**DUF3700 domain-containing protein (LOC100283989), Zea mays**

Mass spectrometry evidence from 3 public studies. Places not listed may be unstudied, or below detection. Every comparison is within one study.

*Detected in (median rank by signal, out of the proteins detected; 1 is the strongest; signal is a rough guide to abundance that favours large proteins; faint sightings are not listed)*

• leaf — no. 430 of 1200 (1 study)
• root — no. 3300 of 5200 (1 study)

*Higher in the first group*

• callus induced in culture from immature zygotic embryos of maize Tuxpeño VS-535 vs immature zygotic embryos of maize Tuxpeño VS-535 | callus induced from immature embryo (one month) vs immature embryo | quantified only in Callus from immature (n=3)
• mature zygotic embryos of maize Tuxpeño VS-535 vs immature zygotic embryos of maize Tuxpeño VS-535 | mature embryo vs immature embryo | quantified only in Mature embryo (n=3)